**Compounds identified in Scutellaria barbata plant tissues by LC-MS/MS**

Scutellaria barbata is a skullcap of the mint family used in traditional Chinese medicine. Several of its tissues were profiled by liquid chromatography with tandem mass spectrometry, and compounds were named by matching their fragment spectra to reference libraries. The tissues are pooled here into one inventory.

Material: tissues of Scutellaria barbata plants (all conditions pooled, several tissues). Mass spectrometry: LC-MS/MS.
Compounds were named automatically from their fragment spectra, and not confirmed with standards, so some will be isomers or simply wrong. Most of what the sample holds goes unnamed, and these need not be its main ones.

  1-[2,4,6-Trihydroxy-3,5-bis(glucopyranosyl)phenyl]-3-phenyl-1-propanone
  2-Isopropylmalic acid
  4-Oxododecanedioic acid
  5'-Methylthioadenosine
  5-Hydroxy-6,7-dimethoxyflavone
  6-Methoxyluteolin
  Adenine
  Anthranilic acid
  Arginine
  Aspartic acid
  Azelaic acid
  Choline
  Chrysin
  Citric acid
  Coniferyl aldehyde
  Dihydrooroxylin A
  FMN
  Glutamine
  Guanine
  Guanosine
  Histidine
  Hypaphorine
  Jasmonic acid
  Loliolide
  Methionine
  N-Acetylphenylalanine
  N-Acetyltryptophan
  N-Benzoylphenylalanine
  N6,N6,N6-Trimethyllysine
  N6-Succinyladenosine
  N6-Threonylcarbamoyladenosine
  Nicotinamide riboside
  Pantothenic acid
  Phenylalanine
  Phenylalanylvaline
  Phosphocholine
  Pinocembrin
  Proline
  Riboflavin
  Sinapaldehyde
  Sinapic acid
  Spermidine
  Suberic acid
  Syringaldehyde
  Syringic acid
  Tryptophan
  Valylphenylalanine
  Vicenin 2

Many of the identified flavonoids are characteristic of skullcaps: chrysin, 5-hydroxy-6,7-dimethoxyflavone, dihydrooroxylin A, 6-methoxyluteolin and the flavanone pinocembrin, along with the flavone C-glycoside vicenin 2. Lignin-pathway phenylpropanoids such as coniferyl aldehyde, sinapaldehyde, sinapic acid and syringic acid also appear. Names come from spectral library matching alone and carry no amounts, so this is a partial, qualitative inventory rather than a full metabolite profile.